Felis catus CCDC51, Coiled-coil domain containing 51

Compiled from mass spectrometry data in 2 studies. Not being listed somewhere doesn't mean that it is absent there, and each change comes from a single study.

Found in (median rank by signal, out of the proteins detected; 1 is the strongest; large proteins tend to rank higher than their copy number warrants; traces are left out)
  renal cortex; #920 of 2600 (1 study)
  oocytes; #1500 of 3200 (1 study)
  renal medulla; #1400 of 2400 (1 study)